# AGO2 Protein argonaute-2, Gallus gallus

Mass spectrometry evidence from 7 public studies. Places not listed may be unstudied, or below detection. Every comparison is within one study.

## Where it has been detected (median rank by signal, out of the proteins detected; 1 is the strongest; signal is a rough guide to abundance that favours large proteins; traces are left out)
- midbrain; #1700 of 5800 (1 study)
- bursa of Fabricius (Gallus gallus with Reticuloendotheliosis virus); #2500 of 5600 (1 study)
- DT40 cells; #2500 of 5100 (2 studies, 2200 to 2900)
- liver; #3400 of 5300 (1 study)

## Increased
- chondrogenic micromass cultures from chicken embryonic limb bud chondroprogenitor cells; day 15 vs day 1 of chondrogenic culture: 2.6-fold (n=3)
- chondrogenic micromass cultures from chicken embryonic limb bud chondroprogenitor cells; day 6 vs day 1 of chondrogenic culture: 1.6-fold (n=3)

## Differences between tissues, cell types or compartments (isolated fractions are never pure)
- Gallus gallus embryo cells; migrasomes (trypsin) vs cell body: 1.4-fold lower (n=2)